== Sgsh (N-sulfoglucosamine sulfohydrolase), Rattus norvegicus ==

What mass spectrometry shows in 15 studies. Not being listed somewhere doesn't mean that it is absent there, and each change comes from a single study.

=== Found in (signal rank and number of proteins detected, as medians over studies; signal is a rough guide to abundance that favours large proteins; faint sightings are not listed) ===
- intestinal fluid — rank 330 of 480 (1 study)
- NR8383 cells — rank 1400 of 6000 (1 study)
- PC12 cells — rank 1800 of 3900 (1 study)
- cardiomyocyte-neuron co-culture — rank 1400 of 2500 (1 study)
- cultured neuronal cells — rank 2600 of 6300 (1 study)
- bone marrow mesenchymal stromal cells — rank 2800 of 7300 (1 study)
- skeletal muscle — rank 2000 of 3400 (1 study)
- lung — rank 3300 of 7600 (2 studies, 2500 to 4100)
- RCS cells — rank 2200 of 3400 (1 study)
- INS-1 cells — rank 3200 of 5000 (1 study)
- kidney — rank 3700 of 6200 (2 studies, 2800 to 4700)
- submandibular gland — rank 3200 of 4700 (1 study)

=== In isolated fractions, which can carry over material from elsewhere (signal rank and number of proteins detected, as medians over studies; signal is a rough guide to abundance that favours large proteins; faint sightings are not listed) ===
- cultured neuronal cells, culture medium — rank 790 of 2900 (1 study)

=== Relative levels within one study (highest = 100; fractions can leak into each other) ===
- skeletal muscle 100, lung 80, kidney 70, testis 23

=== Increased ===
- 3 days of differentiation vs undifferentiated myoblasts [membrane-enriched fraction of rat L6 myoblast cell line differentiated into myotubes]: 1.8-fold (n=3)
- 7-day myotubes vs undifferentiated myoblasts [membrane-enriched fraction of rat L6 myoblast cell line differentiated into myotubes]: 2-fold (n=3)
- 3D spheroid culture vs 2D monolayer culture [primary cells from DMBA-induced mammary tumours of female Wistar rats, expanded in culture]: 2.4-fold (n=5)
- Torin1 vs untreated, Fam134a/b/c triple knockout [rat RCS chondrosarcoma cells]: 1.5-fold (n=4)

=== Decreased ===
- angiotumoroid (tumor cells plus microvascular fragments) vs microvascular fragment spheroid [angiotumoroids of primary rat breast tumor cells co-cultured with adipose-derived microvascular fragments in low-attachment culture vs spheroids of rat adipose-derived microvascular fragments grown in low-attachment culture]: 2.5-fold (n=4)

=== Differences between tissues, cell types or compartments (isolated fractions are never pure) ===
- leg muscle vs kidney [Rattus norvegicus]: 1.5-fold higher (n=4)